# PPP4R2r Serine/threonine-protein phosphatase 4 regulatory subunit 2, Drosophila melanogaster [Q9W2U4]

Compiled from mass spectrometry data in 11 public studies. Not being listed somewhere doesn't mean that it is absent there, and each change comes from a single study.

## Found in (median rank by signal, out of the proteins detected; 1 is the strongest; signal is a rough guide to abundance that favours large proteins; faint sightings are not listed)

- S2R+ cells  no. 440 of 4200 (1 study)
- prepupa  no. 710 of 6900 (1 study)
- preblastoderm embryo extract  no. 600 of 2500 (1 study)
- embryo  no. 640 of 1600 (1 study)
- S2 cells (Drosophila melanogaster with Cricket paralysis virus)  no. 770 of 1400 (1 study)
- S2 cells  no. 800 of 1400 (1 study)
- larva  no. 1700 of 5100 (2 studies, 770 to 2700)
- midgut  no. 1600 of 2400 (1 study)
- head  no. 2900 of 5800 (2 studies, 2700 to 3200)
- whole body  no. 3100 of 4900 (2 studies, 1900 to 4300)

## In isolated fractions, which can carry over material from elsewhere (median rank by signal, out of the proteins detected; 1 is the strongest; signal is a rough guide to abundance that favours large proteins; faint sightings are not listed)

- L2-4 cells, cytoplasm  no. 940 of 3300 (1 study)